Title: Candida albicans ATX1 (Copper metallochaperone)

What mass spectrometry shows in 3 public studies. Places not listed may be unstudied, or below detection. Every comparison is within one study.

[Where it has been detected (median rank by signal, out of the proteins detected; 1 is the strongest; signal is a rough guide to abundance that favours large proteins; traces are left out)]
- cultured cells [rank 1800 of 3600 (3 studies, 1300 to 2100)]

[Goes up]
- Candida albicans cells; 15 min copper stress vs before copper, wild type: 11× (n=3)
- Candida albicans cells; 60 min copper stress vs before copper, wild type: 11× (n=2)